Title: Gallus gallus RHOF, Ras homolog family member F, filopodia associated

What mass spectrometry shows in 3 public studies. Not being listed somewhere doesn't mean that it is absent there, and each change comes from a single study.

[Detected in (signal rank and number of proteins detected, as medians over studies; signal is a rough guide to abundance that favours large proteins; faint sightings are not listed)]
• DT40 cells: no. 3300 of 6100 (1 study)
• bursa of Fabricius (Gallus gallus with Reticuloendotheliosis virus): no. 3200 of 5600 (1 study)
• liver: no. 3200 of 5300 (1 study)